# Homo sapiens PPP1R21, Protein phosphatase 1 regulatory subunit 21 (entries 1 to 263 of 526)

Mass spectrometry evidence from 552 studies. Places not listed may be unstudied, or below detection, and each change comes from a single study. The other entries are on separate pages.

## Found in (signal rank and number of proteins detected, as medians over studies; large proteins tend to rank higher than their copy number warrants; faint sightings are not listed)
lymphoma cell lines  rank 300 of 9100 (1 study)
prefrontal cortex  rank 720 of 8500 (1 study)
iPSC-derived cortical neurons  rank 970 of 5500 (2 studies, 690 to 1200)
iPSC-derived neuronal cells  rank 1100 of 7600 (1 study)
Merkel cell carcinoma xenograft tumor (Homo sapiens with Mus musculus)  rank 1400 of 11000 (1 study)
retinal pigment epithelium  rank 1200 of 7100 (1 study)
mammary xenograft tumor (Homo sapiens with Mus musculus)  rank 1300 of 8100 (1 study)
kidney tubules  rank 1000 of 5000 (1 study)
iPSC-derived neural cells  rank 1300 of 8300 (1 study)
pancreatic neuroendocrine neoplasm  rank 1300 of 7000 (1 study)
fibroblasts (Homo sapiens with Murine respirovirus)  rank 1400 of 7300 (1 study)
iPSC-derived microglia  rank 1300 of 6500 (3 studies, 1300 to 3000)
TIG-3 cells  rank 1400 of 6700 (1 study)
LS174T cells  rank 1300 of 6000 (1 study)
pleura  rank 1300 of 5500 (1 study)
premotor cortex  rank 1100 of 3700 (1 study)
kidney tubulointerstitium  rank 1500 of 6800 (1 study)
kidney tubular epithelial cells  rank 1800 of 9200 (1 study)
MRC-5 cells  rank 1400 of 5900 (1 study)
blood platelets  rank 1200 of 4100 (1 study)
cortical organoids  rank 1300 of 4900 (4 studies, 870 to 1800)
3D bone model  rank 1100 of 3300 (1 study)
B cells  rank 1300 of 4900 (2 studies, 990 to 1700)
CD34+ hematopoietic stem/progenitor cells  rank 1600 of 7000 (1 study)
KM12C cells  rank 1600 of 6800 (1 study)
hippocampal graft (Homo sapiens with Mus musculus)  rank 1700 of 7600 (1 study)
synovial membrane  rank 1700 of 7000 (1 study)
ARPE-19 cells  rank 1800 of 8300 (1 study)
MRC-5 cells (Homo sapiens with Simian adenovirus Y25 with Severe acute respiratory syndrome coronavirus 2)  rank 1600 of 5900 (1 study)
JJN-3 cells  rank 1900 of 8400 (1 study)
KM12SM cells  rank 1700 of 6700 (1 study)
medulloblastoma tumor  rank 1900 of 8300 (1 study)
foreskin fibroblasts  rank 1800 of 7200 (1 study)
HFFF2 cells  rank 1800 of 6700 (1 study)
SW1463 cells  rank 2000 of 8600 (1 study)
NALM-6 cells  rank 2000 of 8100 (1 study)
nasal mucosa  rank 1400 of 4000 (1 study)
D283 Med cells  rank 2200 of 9600 (1 study)
white matter  rank 1900 of 6900 (1 study)
HFFF-TERT fibroblasts (Homo sapiens with Human betaherpesvirus 5)  rank 1900 of 7000 (2 studies, 1700 to 2100)
COR-L24 cells  rank 2100 of 8500 (1 study)
cerebral cortex  rank 1700 of 5500 (4 studies, 1500 to 2100)
hippocampus  rank 1500 of 4200 (3 studies, 1200 to 2200)
pancreatic cancer cell lines  rank 1400 of 3500 (1 study)
bronchoalveolar lavage fluid  rank 1600 of 4600 (1 study)
iPSC-derived retinal pigment epithelium  rank 2000 of 7600 (1 study)
NCI-H929 cells  rank 2200 of 8500 (1 study)
osteoblasts  rank 2000 of 7100 (1 study)
HFFF-TERT fibroblasts (Homo sapiens with human cytomegalovirus)  rank 1800 of 5800 (1 study)
head and neck squamous cell carcinoma tumor  rank 2300 of 9200 (1 study)
monocytes  rank 1500 of 3900 (1 study)
iPSC-derived astrocytes (Homo sapiens with JC polyomavirus)  rank 2100 of 7600 (1 study)
skeletal muscle myotubes  rank 1400 of 3300 (1 study)
RC-K8 cells  rank 2200 of 7800 (1 study)
lung tumor  rank 2000 of 6600 (3 studies, 1900 to 3700)
kidney  rank 1700 of 4500 (3 studies, 1200 to 2700)
renal proximal tubular epithelial cells  rank 2200 of 7500 (1 study)
midbrain organoids  rank 1700 of 4400 (2 studies, 1400 to 1900)
tumor  rank 2000 of 6200 (1 study)
UPMM2 cells  rank 1400 of 3000 (1 study)
MIA PaCa-2 cells  rank 2100 of 6800 (5 studies, 1700 to 2700)
coronary artery endothelial cells  rank 1800 of 4800 (1 study)
neutrophils  rank 1400 of 3100 (4 studies, 400 to 2300)
temporal cortex  rank 1800 of 4800 (2 studies, 1600 to 2000)
embryoid bodies  rank 2200 of 7200 (1 study)
renal proximal tubular epithelial cells (Homo sapiens with BK polyomavirus)  rank 2300 of 7500 (1 study)
lentoid bodies  rank 2500 of 8700 (1 study)
HFFF2 cells (Homo sapiens with Human betaherpesvirus 5)  rank 2200 of 6800 (1 study)
KBM-7 cells  rank 2300 of 7500 (1 study)
U937 cells  rank 2200 of 6800 (2 studies, 1700 to 2700)
luminal progenitor cells  rank 2100 of 5800 (1 study)
MCF7 and T47D cells  rank 2300 of 7400 (1 study)
iPSC-derived neurons  rank 2200 of 6900 (5 studies, 1900 to 3800)
MD55A3 cells  rank 2400 of 7700 (1 study)
urine  rank 1300 of 2300 (1 study)
dorsolateral prefrontal cortex  rank 1500 of 2800 (1 study)
peripheral blood mononuclear cells  rank 2100 of 6100 (4 studies, 1600 to 2900)
medulloblastoma  rank 2400 of 7700 (2 studies, 1800 to 3000)
fibroblasts (Homo sapiens with human cytomegalovirus)  rank 2200 of 6600 (1 study)
kidney cortex  rank 1900 of 4600 (2 studies, 1600 to 2100)
perirhinal cortex  rank 1900 of 4900 (1 study)
A549 cells (Homo sapiens with Influenza A virus)  rank 2600 of 8800 (2 studies, 1400 to 3800)
mesenchymal stem cells  rank 2300 of 6900 (2 studies, 2300 to 2400)
cultured adipocytes  rank 2200 of 6000 (1 study)
OCI-Ly1 cells  rank 2500 of 7900 (1 study)
CA1 region of hippocampus  rank 2000 of 5300 (1 study)
mesangial cells  rank 2300 of 6800 (1 study)
medulla oblongata  rank 1500 of 2900 (1 study)
spleen  rank 1600 of 3200 (1 study)
neurons  rank 2200 of 5800 (1 study)
MEL202 R625G-DEG cells  rank 2500 of 7900 (1 study)
urothelial cells (Homo sapiens with BK polyomavirus)  rank 2500 of 7500 (1 study)
TT cells  rank 2600 of 8100 (1 study)
TEX cells  rank 2400 of 6800 (1 study)
1BR3-hTERT cells  rank 2500 of 7400 (1 study)
iPSC-derived macrophages  rank 2100 of 5300 (3 studies, 2000 to 2600)
vertebra  rank 2200 of 5700 (1 study)
temporal lobe  rank 1800 of 3800 (1 study)
urothelial cells  rank 2500 of 7500 (1 study)
exocrine pancreas parenchyma  rank 2200 of 5900 (1 study)
DLD-1 cells  rank 2400 of 6600 (5 studies, 1100 to 4600)
skin-derived mast cells  rank 1900 of 4100 (1 study)
soleus muscle  rank 2200 of 5800 (1 study)
AML blasts  rank 2200 of 5800 (2 studies, 1700 to 2800)
SW620 cells  rank 2500 of 7300 (2 studies, 2200 to 2900)
A549-ACE2 cells  rank 2400 of 6300 (1 study)
testis  rank 2300 of 5700 (1 study)
esophagus  rank 2300 of 6000 (1 study)
BT-20 cells  rank 2700 of 8100 (1 study)
Kasumi-1 cells  rank 1900 of 4200 (1 study)
LX-2 cells  rank 2600 of 7300 (2 studies, 390 to 4800)
LNCaP AI cells  rank 2500 of 6700 (1 study)
entorhinal cortex  rank 2100 of 4800 (1 study)
frontal cortex  rank 1900 of 3900 (4 studies, 1200 to 2200)
monocyte-derived mature dendritic cells (Homo sapiens with Human alphaherpesvirus 2)  rank 1900 of 3900 (1 study)
UPMM3 cells  rank 1700 of 3200 (1 study)
T-ALL cells  rank 2700 of 7500 (1 study)
SK-MEL-28 cells  rank 2600 of 7000 (2 studies, 2200 to 2900)
giant cell tumor of bone cells  rank 2600 of 7000 (1 study)
A549-ACE2 cells (Homo sapiens with Severe acute respiratory syndrome coronavirus 2)  rank 2400 of 6300 (1 study)
naive T cells  rank 2300 of 5400 (1 study)
bone marrow mesenchymal stem cells  rank 2300 of 5500 (2 studies, 2100 to 2500)
anterior lens capsule  rank 2300 of 5500 (1 study)
SW1990 cells  rank 2600 of 7000 (1 study)
Panc 10.05 cells  rank 2300 of 5500 (1 study)
fibroblasts  rank 2600 of 7000 (4 studies, 1400 to 5200)
double-positive cells  rank 2400 of 5800 (1 study)
induced neurons  rank 2700 of 7600 (3 studies, 1900 to 2700)
placenta barrier model  rank 2600 of 7000 (1 study)
VCaP cells  rank 2600 of 7100 (1 study)
AMO-1 cells  rank 2300 of 5300 (1 study)
blood neutrophils  rank 2000 of 4200 (4 studies, 1800 to 2400)
lung  rank 2700 of 7300 (4 studies, 2100 to 2900)
bone marrow plasma cells  rank 2400 of 5900 (1 study)
SW480 cells  rank 2800 of 7900 (5 studies, 2100 to 5800)
skull  rank 2300 of 5100 (1 study)
embryonic stem cells  rank 2900 of 8100 (4 studies, 2400 to 4900)
cervical squamous cell carcinoma cells  rank 2600 of 6300 (1 study)
mature monocyte-derived dendritic cells (Homo sapiens with human herpesvirus 2)  rank 2000 of 3800 (1 study)
osteosarcoma cells  rank 2700 of 7100 (1 study)
mammary epithelial and breast cancer cell lines  rank 2100 of 4300 (1 study)
trophoblast stem cells  rank 2400 of 5200 (2 studies, 1700 to 3000)
monocyte-derived mature dendritic cells  rank 2000 of 3900 (1 study)
U2OS cells  rank 2800 of 7500 (8 studies, middle half 2500 to 4000)
pancreatic tumor  rank 3000 of 8200 (2 studies)
brain  rank 2300 of 4900 (4 studies, 1900 to 3300)
microglia  rank 2800 of 7200 (1 study)
subcutaneous adipose tissue  rank 2100 of 3900 (1 study)
HMC3 cells  rank 3000 of 8200 (1 study)
iPSC-derived midbrain progenitor cells  rank 2700 of 6700 (1 study)
telencephalic organoids  rank 2500 of 5900 (1 study)
ABC-1 cells  rank 1900 of 3300 (1 study)
synovial fibroblasts  rank 2600 of 6000 (1 study)
memory T cells  rank 2500 of 5500 (1 study)
monocyte-derived macrophages  rank 2500 of 5700 (4 studies, 1200 to 3100)
monocyte-derived mature dendritic cells (Homo sapiens with Human alphaherpesvirus 1)  rank 2100 of 3900 (1 study)
liver spheroids  rank 2600 of 5900 (1 study)
dental pulp stem cells  rank 2200 of 4400 (1 study)
hESC-derived organoids  rank 2800 of 7200 (1 study)
glioblastoma tumor  rank 1900 of 3100 (1 study)
colorectal tumor  rank 3400 of 10000 (1 study)
SU.86.86 cells  rank 3000 of 7900 (1 study)
metastatic pancreatic ductal adenocarcinoma tumor  rank 2800 of 7000 (1 study)
LS180 cells  rank 3500 of 11000 (1 study)
pancreas  rank 2700 of 6200 (1 study)
mature monocyte-derived dendritic cells (Homo sapiens with human herpesvirus 1)  rank 2100 of 3800 (1 study)
A549 cells (Homo sapiens with Simian adenovirus Y25 with Severe acute respiratory syndrome coronavirus 2)  rank 2700 of 6400 (1 study)
colon organoids  rank 2900 of 7500 (1 study)
occipital cortex  rank 2100 of 3800 (1 study)
motor cortex  rank 1900 of 3000 (1 study)
ovarian tumor  rank 2900 of 7300 (3 studies, 2700 to 3300)
skin fibroblasts  rank 2200 of 4100 (5 studies, 1700 to 2800)
KYSE-270 cells  rank 3100 of 8300 (1 study)
BJ-5ta cells  rank 2800 of 6400 (1 study)
glioblastoma cells  rank 2900 of 6800 (4 studies, 1300 to 3100)
T2 cells  rank 2400 of 4700 (1 study)
AsPC-1 cells  rank 2800 of 6700 (1 study)
pelvis bone marrow  rank 2600 of 5500 (1 study)
macrophages  rank 2100 of 3600 (2 studies, 2000 to 2200)
pancreatic islets  rank 2500 of 5200 (2 studies, 2500 to 2600)
iPSC-derived astrocytes  rank 2900 of 6800 (4 studies, 2600 to 4100)
dermal microvascular endothelial cells  rank 2900 of 6700 (2 studies, 1900 to 3900)
coronary artery smooth muscle cells  rank 2200 of 3800 (1 study)
hTERT RPE-1 cells  rank 3100 of 7800 (2 studies, 2000 to 4200)
CD4+CCR6+ T cells  rank 2500 of 5000 (1 study)
stem cell-derived islets  rank 2400 of 4700 (1 study)
LM2 cells  rank 3000 of 7400 (1 study)
iPSC-derived midbrain dopaminergic neurons  rank 2900 of 6800 (2 studies, 2600 to 3200)
A-498 cells  rank 3100 of 7400 (1 study)
thyroid gland  rank 2300 of 4100 (2 studies, 2100 to 2400)
1321N1 cells  rank 3700 of 11000 (1 study)
valve interstitial cells  rank 3100 of 7600 (1 study)
SH-SY5Y cells  rank 3300 of 8600 (8 studies, middle half 2600 to 5100)
bone marrow mesenchymal stromal cells  rank 2700 of 5800 (1 study)
A549 cells  rank 3100 of 7400 (15 studies, middle half 2800 to 3800)
pelvis  rank 2700 of 5400 (1 study)
prostate tumor orthograft (Homo sapiens with Mus musculus)  rank 2000 of 3100 (1 study)
trophectoderm-like cells  rank 3400 of 8600 (1 study)
A2780 cells  rank 3100 of 7600 (2 studies, 1900 to 4400)
PC-3 cells  rank 3100 of 7200 (4 studies, 2500 to 4800)
middle temporal gyrus  rank 2100 of 3200 (1 study)
MM.1S cells  rank 2800 of 5900 (5 studies, 2300 to 4100)
MDA-MB-468 cells  rank 3400 of 8800 (2 studies, 2900 to 3900)
brain organoids (Homo sapiens with Oropouche virus)  rank 2600 of 5200 (1 study)
RPTEC/TERT1 cells  rank 2300 of 4000 (1 study)
cerebellum  rank 2200 of 3800 (3 studies, 1800 to 2300)
cultured breast cell line  rank 3000 of 6900 (1 study)
leukemic stem/progenitor cells  rank 3200 of 7800 (1 study)
EGI-1 cells  rank 2800 of 5800 (1 study)
H1299 cells  rank 3200 of 7500 (2 studies, 2200 to 4100)
cerebral organoids  rank 3000 of 6800 (5 studies, 1700 to 3900)
U1 cells (Homo sapiens with Human immunodeficiency virus 1)  rank 3000 of 6400 (1 study)
craniopharyngioma  rank 2700 of 5300 (1 study)
SKOV3-IP1 cells  rank 2900 of 6300 (1 study)
Tig120 fibroblasts  rank 2200 of 3500 (1 study)
articular chondrocytes  rank 3200 of 7200 (1 study)
iPSC-derived myoblasts  rank 2800 of 5700 (1 study)
skin tumor  rank 3000 of 6500 (1 study)
right atrium  rank 2700 of 5200 (2 studies, 2200 to 3200)
colon  rank 2800 of 5600 (2 studies, 2300 to 3300)
substantia nigra  rank 2700 of 5200 (1 study)
dermal fibroblasts  rank 2900 of 5800 (7 studies, 1300 to 3500)
OCI-AML3 cells  rank 2700 of 5200 (2 studies, 2200 to 3300)
SaOS-2 cells  rank 3100 of 7000 (1 study)
breast tumor  rank 2600 of 4900 (3 studies, 2400 to 3700)
liver  rank 2600 of 4900 (7 studies, 830 to 3500)
paraganglioma  rank 2200 of 3500 (1 study)
peripheral blood leukocytes  rank 2400 of 4100 (1 study)
pluripotent stem cell-derived neurons  rank 2400 of 4100 (1 study)
colon goblet cells  rank 3100 of 6800 (1 study)
adrenal gland  rank 3200 of 6900 (2 studies, 3000 to 3400)
HaCaT cells (Homo sapiens with Human alphaherpesvirus 1)  rank 2900 of 5800 (1 study)
mobilized peripheral blood CD34+ cells  rank 3500 of 8300 (1 study)
CD3+ T cells  rank 2200 of 3100 (1 study)
MAST109 cells  rank 3600 of 8700 (1 study)
limbal epithelial stem cells  rank 2500 of 4100 (1 study)
THP-1 cells  rank 3100 of 6100 (6 studies, 2500 to 4400)
platelets  rank 2300 of 3500 (3 studies, 1500 to 2400)
KM12L4a cells  rank 2900 of 5600 (1 study)
LS1034 cells  rank 3500 of 7900 (1 study)
differentiated neural progenitor cells  rank 3000 of 5900 (1 study)
KM12 cells  rank 2900 of 5500 (2 studies, 2800 to 3100)
sensorimotor cortex  rank 2200 of 3200 (1 study)
CD34+ bone marrow cells  rank 2500 of 4100 (1 study)
mature monocyte-derived dendritic cells  rank 2400 of 3800 (1 study)
HFF-1 cells  rank 3400 of 7200 (2 studies, 3000 to 3700)
fibroblasts (Homo sapiens with Human betaherpesvirus 5)  rank 3300 of 6900 (1 study)
NCI-H1568 cells  rank 3400 of 7200 (1 study)
iPSC-derived dopaminergic neurons  rank 3700 of 8800 (1 study)
neural stem cells  rank 3700 of 8400 (2 studies, 2700 to 4600)
cancer cell lines  rank 3300 of 6900 (2 studies, 2600 to 4100)
PSN1 cells  rank 3800 of 8900 (1 study)
22Rv1 cells  rank 3300 of 6700 (3 studies, 2700 to 4900)
kidney organoids  rank 2600 of 4200 (1 study)
neural progenitor cells  rank 3300 of 6700 (2 studies, 2600 to 4000)
KCNR cells  rank 3800 of 8700 (1 study)
organotypic epidermis  rank 3300 of 6700 (1 study)
colon mucosa  rank 2800 of 4900 (1 study)
DAOY cells  rank 3400 of 7000 (1 study)
Ishikawa cells  rank 3300 of 6800 (1 study)
intermediate monocytes  rank 2600 of 4100 (1 study)
SUM159PT cells  rank 3300 of 6400 (3 studies, 3100 to 4200)
parietal cortex  rank 2500 of 3700 (1 study)